# NADH dehydrogenase [ubiquinone] 1 alpha subcomplex subunit 13 (ND-B16.6), Drosophila melanogaster

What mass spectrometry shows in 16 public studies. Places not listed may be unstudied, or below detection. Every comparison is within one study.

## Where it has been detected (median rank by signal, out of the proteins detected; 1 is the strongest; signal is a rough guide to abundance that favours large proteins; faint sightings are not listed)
  flight muscle [#160 of 2200 (1 study)]
  whole body [#390 of 4300 (2 studies, 350 to 420)]
  prepupa [#580 of 6900 (1 study)]
  head [#620 of 5300 (3 studies, 590 to 720)]
  larva [#830 of 5100 (2 studies, 790 to 860)]
  testis [#1300 of 5700 (1 study)]
  embryo [#770 of 1600 (1 study)]
  midgut [#850 of 1900 (2 studies, 640 to 1100)]

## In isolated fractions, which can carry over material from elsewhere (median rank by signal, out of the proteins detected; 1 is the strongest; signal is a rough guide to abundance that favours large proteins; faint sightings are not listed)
  L2-4 cells, membranes [#670 of 3900 (1 study)]
  embryo, nucleus [#710 of 3600 (1 study)]
  L2-4 cells, final pellet [#700 of 3300 (1 study)]
  Kc167 cells, nucleus [#740 of 3600 (1 study)]

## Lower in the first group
  fat body of third instar Drosophila melanogaster larvae | POLγ exonuclease-deficient mtDNA mutator vs tamas wild-type control | 2.6x (n=4)
  dissected guts of adult male Drosophila melanogaster | P. entomophila infection (16 h) vs uninfected | 1.5x (n=5)
  dissected guts of adult female Drosophila melanogaster | P. entomophila infection (16 h) vs uninfected | 1.6x (n=5)
  indirect flight muscles of adult Drosophila melanogaster | salm knockdown vs wild type | 3.4x (n=2)
  whole third instar Drosophila melanogaster larvae | POLγ exonuclease-deficient mtDNA mutator vs tamas wild-type control | 3.1x (n=4)
  midguts of w1118 Drosophila melanogaster animals | 0 h RPF vs -4 h RPF | 1.7x (n=4)

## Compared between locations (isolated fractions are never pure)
  Drosophila melanogaster | jump muscle vs flight muscle | 7.1x lower (n=2)